**Saccharomyces cerevisiae ATP-dependent RNA helicase MSS116, mitochondrial (MSS116)**

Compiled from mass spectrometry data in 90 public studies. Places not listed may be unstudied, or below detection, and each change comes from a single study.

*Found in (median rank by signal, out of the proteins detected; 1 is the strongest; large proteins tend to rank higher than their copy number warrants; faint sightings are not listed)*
* meiotic cells  no. 770 of 2600 (1 study)
* cultured cells  no. 910 of 3200 (71 studies, middle half 700 to 1200)
* colonies  no. 1200 of 2500 (1 study)

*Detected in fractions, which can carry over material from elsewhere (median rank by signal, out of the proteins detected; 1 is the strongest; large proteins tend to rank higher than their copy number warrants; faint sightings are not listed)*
* cultured cells, mitochondria  no. 120 of 2600 (7 studies, 44 to 450)
* cultured cells, ribosomes  no. 180 of 1900 (1 study)
* cultured cells, chromatin  no. 330 of 4300 (2 studies, 310 to 350)
* cultured cells, nucleus  no. 320 of 3400 (2 studies, 150 to 490)
* cultured cells, vacuoles  no. 260 of 2100 (1 study)
* cultured cells, 3,000 g pellet  no. 360 of 3900 (1 study)
* cultured cells, vacuolar membrane  no. 320 of 2600 (1 study)
* cultured cells, 1,000 g pellet  no. 430 of 3900 (1 study)
* cultured cells, crude membranes  no. 440 of 3500 (1 study)
* cultured cells, carbonate-washed membranes  no. 460 of 2900 (1 study)
* cultured cells, soluble fraction  no. 500 of 1800 (1 study)
* cultured cells, insoluble fraction  no. 730 of 3000 (2 studies, 700 to 760)
* cultured cells, 6,000 g pellet  no. 970 of 4000 (1 study)

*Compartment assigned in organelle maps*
* mitochondrion  yeast cells

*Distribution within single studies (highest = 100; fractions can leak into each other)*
* fractions of cultured cells: carbonate-washed membranes 100, crude membranes 98, whole 69, ER membranes, Rtn1 immunoisolation 27
* fractions of cultured cells: 3,000 g pellet 100, 1,000 g pellet 76, 6,000 g pellet 26, 12,000 g pellet 1

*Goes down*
* soluble fraction of Saccharomyces cerevisiae cultures; 46 °C for 30 min vs 25 °C: 8.2-fold (n=3)
* Saccharomyces cerevisiae chemostat cultures at dilution rate 0.2 per hour; nitrogen limitation (C/N 30) vs carbon limitation: 1.3-fold (n=2)
* Saccharomyces cerevisiae chemostat cultures at dilution rate 0.2 per hour; nitrogen limitation (C/N 50) vs carbon limitation: 1.8-fold (n=2)
* Saccharomyces cerevisiae chemostat cultures at dilution rate 0.2 per hour; nitrogen limitation (C/N 115) vs carbon limitation: 1.9-fold (n=2)
* clarified lysate of Saccharomyces cerevisiae BY4742 cells from log-phase culture; desiccated and rehydrated soluble fraction vs total lysate: 1.5-fold (n=3)
* haploid Saccharomyces cerevisiae cells grown in SCD medium; prior heat shock vs no heat shock, 1 h glucose starvation: 1.6-fold (n=4)
* haploid Saccharomyces cerevisiae cells grown in SCD medium; prior heat shock vs no heat shock, 20 h glucose starvation: 1.6-fold (n=4)
* mitochondria isolated from Saccharomyces cerevisiae YPH499 cells; 37 °C vs 23 °C in wild type: 2.1-fold (n=4)

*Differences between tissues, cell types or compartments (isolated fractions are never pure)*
* Saccharomyces cerevisiae cells expressing Elo3 bait grown in SCD complete medium; Elo3-isolated ER membranes vs whole cell lysate: 1.7-fold lower (n=3)
* Saccharomyces cerevisiae cells expressing Rtn1 bait grown in SCD complete medium; Rtn1-isolated ER membranes vs whole cell lysate: 1.6-fold lower (n=3)

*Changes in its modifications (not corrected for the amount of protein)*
* S658 phosphorylation (P15424): Saccharomyces cerevisiae wild-type cells grown in synthetic dextrose complete medium; nitrogen starvation vs exponential growth, wild type: 5-fold lower (n=6)
* S661 phosphorylation (P15424): Saccharomyces cerevisiae wild-type cells grown in synthetic dextrose complete medium; nitrogen starvation vs exponential growth, wild type: 2.5-fold lower (n=6)